## Canis lupus Late endosomal/lysosomal adaptor, MAPK and MTOR activator 1 (LAMTOR1)

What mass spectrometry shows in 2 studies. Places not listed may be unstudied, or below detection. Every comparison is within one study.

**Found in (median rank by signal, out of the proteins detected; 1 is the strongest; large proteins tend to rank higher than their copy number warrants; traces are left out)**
endothelial colony-forming cells: rank 2200 of 7200 (1 study)

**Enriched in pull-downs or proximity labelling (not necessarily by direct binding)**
claudin 10b pull-down vs GFP alone [anti-GFP pull-downs from MDCK-C7 cells expressing tagged human claudins or GFP]: 2.4× (n=4)
claudin 11 pull-down vs GFP alone [anti-GFP pull-downs from MDCK-C7 cells expressing tagged human claudins or GFP]: 3.4× (n=4)
claudin 12 pull-down vs GFP alone [anti-GFP pull-downs from MDCK-C7 cells expressing tagged human claudins or GFP]: 2.2× (n=4)
claudin 18.1 pull-down vs GFP alone [anti-GFP pull-downs from MDCK-C7 cells expressing tagged human claudins or GFP]: 2.5× (n=4)